Acad9 (Complex I assembly factor ACAD9, mitochondrial) in Mus musculus (entries 1 to 228 of 456)

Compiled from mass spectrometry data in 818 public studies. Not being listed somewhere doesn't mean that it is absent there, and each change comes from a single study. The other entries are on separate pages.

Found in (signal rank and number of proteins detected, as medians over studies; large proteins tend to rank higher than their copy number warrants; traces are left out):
colon epithelium (Mus musculus with Citrobacter rodentium)	#230 of 6300 (1 study)
kidney tubules	#310 of 6100 (2 studies, 250 to 360)
gastric epithelial cells	#280 of 4400 (1 study)
forebrain	#390 of 7600 (1 study)
spinal cord neural stem cells	#370 of 5400 (1 study)
right ventricle	#380 of 4800 (4 studies, 360 to 510)
N9 microglia	#440 of 6300 (1 study)
left ventricle	#390 of 4700 (6 studies, 340 to 600)
cortical cultures (Mus musculus with Human alphaherpesvirus 1)	#370 of 4100 (1 study)
NSC-34 cells	#480 of 6300 (1 study)
left atrium	#440 of 5300 (2 studies, 430 to 450)
cortical astrocytes	#500 of 6500 (1 study)
colon epithelial cells	#430 of 4700 (5 studies, 420 to 1300)
right atrium	#460 of 5500 (2 studies, 430 to 490)
diaphragm	#490 of 6100 (1 study)
gonadal white adipocytes	#560 of 7600 (1 study)
paw skin	#540 of 6900 (2 studies, 520 to 560)
sperm	#440 of 4200 (3 studies, 390 to 550)
heart infarct border zone	#360 of 2900 (1 study)
MH22a cells	#540 of 6300 (1 study)
cortical cultures	#450 of 4200 (1 study)
kidney	#490 of 4800 (28 studies, middle half 360 to 590)
spinal cord stem cell cultures	#490 of 4900 (1 study)
brown adipose tissue	#440 of 3800 (12 studies, middle half 340 to 500)
heart left ventricle	#370 of 2500 (8 studies, middle half 330 to 420)
cardiomyocytes	#300 of 1600 (4 studies, 260 to 340)
mini-oocytes	#580 of 6000 (1 study)
Y1 cells	#440 of 3400 (1 study)
back skin dermis	#330 of 1900 (1 study)
dorsal root ganglion macrophages	#330 of 1900 (1 study)
alveolar type 2 cells	#480 of 3700 (1 study)
reprogrammed hepatocytes	#490 of 3800 (1 study)
heart	#470 of 3400 (36 studies, middle half 360 to 540)
thalamus	#760 of 8800 (1 study)
B cells	#650 of 6000 (3 studies, 510 to 1000)
subcutaneous adipose tissue	#670 of 6200 (2 studies, 600 to 740)
astrocytes	#710 of 6800 (2 studies, 500 to 910)
adipose tissue	#700 of 6500 (1 study)
colon (Mus musculus with Citrobacter rodentium)	#620 of 4700 (1 study)
ear dermis	#400 of 2000 (1 study)
muscle	#550 of 3500 (2 studies, 520 to 580)
spleen B cells	#740 of 5900 (2 studies, 670 to 800)
ventral tegmental area	#550 of 3200 (1 study)
visceral adipose tissue	#770 of 6300 (2 studies, 740 to 800)
embryo head	#840 of 7400 (1 study)
lymph node T cells	#820 of 7000 (1 study)
stomach	#860 of 7700 (3 studies, 800 to 1000)
LM3 cells	#750 of 5800 (1 study)
intestinal epithelial cells	#860 of 7300 (1 study)
B16 cells	#750 of 5600 (1 study)
T cells	#800 of 6100 (3 studies, 660 to 2200)
neural retina	#810 of 6200 (2 studies, 690 to 940)
mesangial cells	#610 of 3500 (1 study)
mixed forebrain culture	#600 of 3300 (1 study)
EpH4 cells	#440 of 1800 (1 study)
hepatoma cells	#960 of 8600 (1 study)
iKras PDAC cells	#740 of 5100 (1 study)
gonadal adipose tissue	#840 of 6400 (1 study)
cortical thymic epithelial cells	#580 of 2900 (1 study)
skeletal muscle fibers	#410 of 1500 (3 studies, 320 to 1000)
glomeruli	#1100 of 9700 (1 study)
cultured hippocampal neurons	#710 of 4400 (1 study)
lung adenocarcinoma cells	#800 of 5500 (1 study)
trachea	#380 of 1300 (1 study)
fibroblasts	#860 of 6400 (2 studies, 700 to 1000)
prefrontal cortex	#810 of 5600 (4 studies, 620 to 890)
cornea	#370 of 1100 (1 study)
blood progenitor cells	#1000 of 8300 (1 study)
spermatocytes	#920 of 7000 (1 study)
LLC cells	#820 of 5500 (1 study)
podocytes	#830 of 5500 (2 studies, 760 to 910)
ML-1 cells	#950 of 7000 (1 study)
C2C12 myotubes	#700 of 3700 (4 studies, 620 to 1600)
peritoneal mast cells	#790 of 4700 (1 study)
jejunum	#780 of 4500 (4 studies, 130 to 1400)
KP-1 cells	#700 of 3600 (1 study)
glomerulus	#830 of 5100 (4 studies, 240 to 3400)
B16-F10 cells	#1000 of 7400 (1 study)
activated B cells	#1000 of 7800 (2 studies, 860 to 1200)
soleus muscle	#790 of 4500 (6 studies, 660 to 1100)
hippocampal neurons	#1000 of 7300 (2 studies, 980 to 1000)
back skin	#710 of 3600 (1 study)
calvarial osteoblasts	#820 of 4800 (1 study)
distal colon	#920 of 6000 (1 study)
proximal colon	#920 of 5900 (1 study)
extensor digitorum longus muscle	#700 of 3400 (2 studies, 660 to 730)
hepatocytes	#870 of 5300 (4 studies, 620 to 1900)
small intestine epithelium	#780 of 4200 (2 studies, 720 to 850)
pancreatic cancer organoids	#870 of 5100 (1 study)
glomerular endothelial cells	#780 of 4000 (1 study)
muscle stem cells	#950 of 5900 (2 studies, 930 to 960)
kidney glomerulus	#1200 of 8800 (1 study)
J774A.1 cells	#960 of 5900 (1 study)
ovary	#1000 of 6900 (2 studies, 900 to 1200)
midbrain	#910 of 5100 (1 study)
hematopoietic progenitor cells	#1100 of 6600 (1 study)
cerebral cortex	#880 of 4500 (15 studies, middle half 740 to 1200)
liver	#910 of 4800 (91 studies, middle half 670 to 1100)
cortical neurons (Mus musculus with West Nile virus)	#920 of 4800 (1 study)
brain endothelial cells	#800 of 3700 (6 studies, 430 to 1400)
small intestine	#1000 of 6000 (2 studies)
forepaw	#790 of 3500 (1 study)
tenocytes	#1100 of 6200 (1 study)
quadriceps muscle	#760 of 3100 (3 studies, 360 to 1100)
Purkinje cells	#700 of 2600 (1 study)
thymus	#1200 of 7800 (3 studies, 1200 to 1300)
thoracic aorta	#1200 of 7900 (1 study)
neural stem cells	#850 of 3700 (4 studies, 340 to 1300)
NIH-3T3 cells	#940 of 4600 (8 studies, middle half 810 to 1100)
liver endothelial cells	#900 of 4100 (1 study)
brain	#940 of 4400 (43 studies, middle half 730 to 1300)
splenic red pulp macrophages	#1100 of 6400 (1 study)
KPK cells	#860 of 3700 (1 study)
C2C12 cells	#1100 of 6100 (2 studies)
cardiac outflow tract	#1100 of 6200 (1 study)
spermatogonia	#1100 of 5900 (2 studies)
marginal zone B cells	#1000 of 4900 (1 study)
cerebellum	#970 of 4500 (10 studies, middle half 830 to 1200)
sublingual gland	#900 of 3900 (1 study)
splenic marginal zone B cells	#1000 of 4900 (1 study)
ileum	#900 of 3800 (2 studies, 750 to 1000)
spleen	#1200 of 6600 (11 studies, middle half 880 to 1800)
subcutaneous white adipose tissue	#1200 of 6100 (3 studies, 1000 to 1200)
kidney medullary cells	#960 of 4200 (1 study)
somites	#1300 of 7500 (1 study)
anterior presomitic mesoderm	#1300 of 7500 (1 study)
epididymal white adipose tissue	#1000 of 4800 (5 studies, 770 to 1200)
activated CD4+ T cells	#1000 of 4600 (2 studies, 910 to 1100)
skin	#770 of 2600 (4 studies, 540 to 1300)
lung fibroblasts	#1300 of 7100 (1 study)
embryonic cerebral cortex	#1200 of 6200 (2 studies, 1000 to 1300)
large intestine	#1300 of 7300 (1 study)
AML cells	#1100 of 5600 (1 study)
peritoneal exudate cells	#1000 of 4700 (1 study)
submandibular gland	#960 of 3900 (1 study)
mIMCD-3 cells	#1100 of 5100 (2 studies, 850 to 1300)
cortical neurons	#1100 of 4900 (9 studies, middle half 1000 to 1500)
blastocyst	#1000 of 4300 (4 studies, 570 to 1400)
superior mesenteric artery	#760 of 2400 (1 study)
gastrocnemius muscle	#860 of 3100 (6 studies, 840 to 1000)
hypothalamus	#1100 of 5000 (8 studies, middle half 1000 to 1200)
primary neurons	#1500 of 9200 (1 study)
lung	#1200 of 5700 (19 studies, middle half 890 to 1400)
Hoxb8-FL cells	#820 of 2600 (1 study)
retina	#890 of 3000 (16 studies, middle half 540 to 1100)
MIN6 cells	#1200 of 5600 (2 studies, 830 to 1600)
striatum	#1200 of 5400 (8 studies, middle half 1100 to 1500)
forebrain excitatory neurons	#1100 of 4700 (1 study)
Neuro-2a cells	#1200 of 5200 (4 studies, 1000 to 1800)
pancreatic islets	#1300 of 5900 (5 studies, 1200 to 1300)
spinal cord	#940 of 3300 (5 studies, 900 to 1400)
peritoneal macrophages	#1400 of 6800 (1 study)
bEnd.3 cells	#1200 of 5300 (2 studies, 1100 to 1300)
dentate gyrus	#1000 of 3800 (2 studies, 590 to 1400)
intestine	#1300 of 6000 (4 studies, 460 to 2700)
brainstem	#950 of 3300 (1 study)
colon enterocytes	#640 of 1500 (1 study)
primary hepatocytes	#1200 of 4900 (2 studies, 1100 to 1300)
nucleus accumbens	#980 of 3500 (2 studies, 880 to 1100)
skeletal muscle	#960 of 3300 (15 studies, middle half 500 to 1100)
activated splenocytes	#1200 of 5000 (1 study)
pancreas	#1200 of 4800 (4 studies, 490 to 1400)
MutuDC cells	#1300 of 6400 (1 study)
tendon	#1000 of 3600 (1 study)
lineage-negative bone marrow cells	#1100 of 4000 (1 study)
liver sinusoidal endothelial cells	#1400 of 6500 (1 study)
CD8+ T cells	#1400 of 6500 (14 studies, middle half 1200 to 1700)
immortalized macrophages	#1200 of 4900 (1 study)
saliva	#890 of 2700 (1 study)
triceps brachii muscle	#760 of 2000 (1 study)
rectus femoris muscle	#880 of 2700 (1 study)
embryonic fibroblasts	#1200 of 5000 (25 studies, middle half 1000 to 1600)
olfactory bulb	#1000 of 3600 (3 studies, 740 to 2100)
T-cell blasts	#1100 of 4100 (1 study)
preosteoclasts	#1300 of 5600 (1 study)
posterior presomitic mesoderm	#1500 of 7400 (1 study)
gastruloids	#1200 of 5000 (1 study)
cecum	#1100 of 4200 (1 study)
kidney (Mus musculus with Mouse kidney parvovirus)	#800 of 2100 (1 study)
neuroblastoma tumor	#1600 of 8200 (2 studies, 1300 to 1800)
lymph node fibroblastic reticular cells	#920 of 2800 (1 study)
head	#1300 of 5800 (1 study)
spinal cord macrophages	#1600 of 8400 (1 study)
cancer-associated fibroblasts	#1300 of 5500 (1 study)
leukemia stem cells	#1400 of 6100 (2 studies, 980 to 1800)
small cell lung cancer cells	#1300 of 5700 (1 study)
cortex	#1000 of 3400 (4 studies, 760 to 1400)
hippocampus	#1200 of 4200 (43 studies, middle half 890 to 1300)
kidney cortex	#740 of 1700 (2 studies, 430 to 1100)
muscle satellite cells	#930 of 2700 (1 study)
cortico-hippocampal neurons	#1100 of 3800 (1 study)
corpus callosum	#1300 of 5100 (2 studies, 960 to 1600)
bone marrow pro/pre-B cells	#1200 of 4200 (1 study)
circle of Willis	#1200 of 4000 (1 study)
tibialis anterior muscle	#830 of 2000 (3 studies, 670 to 1100)
primary myoblasts	#1300 of 5000 (2 studies, 800 to 1900)
pulmonary artery smooth muscle cells	#880 of 2200 (1 study)
blood basophils	#1100 of 3700 (1 study)
retinal progenitor cells	#1300 of 4700 (1 study)
Ba/F3 cells	#1300 of 4900 (3 studies, 990 to 1500)
macrophages	#1400 of 5500 (2 studies)
colon absorptive progenitor cells	#770 of 1600 (1 study)
naive CD8+ T cells	#1300 of 4700 (2 studies, 1000 to 1600)
cerebral microvessels	#920 of 2300 (1 study)
microglia	#1400 of 5600 (10 studies, middle half 1100 to 1600)
suprachiasmatic nucleus	#750 of 1500 (1 study)
intestinal organoids	#1300 of 4600 (3 studies, 850 to 1300)
aorta	#1200 of 4000 (4 studies, 1100 to 1400)
MII oocytes	#1400 of 5200 (3 studies, 1300 to 1400)
Th2 cells	#1700 of 7200 (2 studies, 1300 to 2100)
inhibitory forebrain neurons	#1200 of 3800 (1 study)
embryo	#1500 of 5400 (2 studies, 1300 to 1600)
liver-recruited macrophages	#1400 of 4600 (1 study)
colon	#1200 of 3300 (12 studies, middle half 1100 to 1300)
dorsal root ganglion	#1800 of 7900 (3 studies, 230 to 1900)
testis	#1500 of 5200 (9 studies, middle half 1200 to 1700)
natural killer cells	#1400 of 4600 (2 studies, 1200 to 1500)
naive CD4+ T cells	#1300 of 3800 (3 studies, 1100 to 1900)
NCU10K cells	#1200 of 3600 (1 study)
AML12 cells	#1300 of 4100 (3 studies, 960 to 1600)
pancreatic cancer cells	#1700 of 7100 (1 study)
CD4+ T cells	#1600 of 6100 (9 studies, middle half 970 to 1900)
flexor digitorum brevis muscle	#840 of 1700 (1 study)
embryonic stem cells	#1500 of 5000 (25 studies, middle half 1300 to 1600)
alveolar macrophages	#1300 of 4000 (1 study)
gonadal white adipose tissue	#670 of 1000 (1 study)
colon crypt stem cells	#830 of 1600 (1 study)
lung neutrophils	#1300 of 4000 (2 studies, 1200 to 1500)